Plasmodium falciparum PF3D7_1368600, Mitochondrial import inner membrane translocase subunit [Q8ID24]

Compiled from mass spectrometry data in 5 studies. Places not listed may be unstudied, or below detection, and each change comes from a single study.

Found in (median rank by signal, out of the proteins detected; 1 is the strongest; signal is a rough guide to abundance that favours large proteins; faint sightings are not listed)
- gametocytes: rank 410 of 4300 (1 study)
- stage V gametocytes: rank 320 of 2300 (1 study)
- asexual blood stage (Plasmodium falciparum with Homo sapiens): rank 710 of 5900 (1 study)
- cultured cells: rank 1000 of 3800 (2 studies, 750 to 1300)
- cultured cells (Plasmodium falciparum with Homo sapiens): rank 1100 of 2500 (1 study)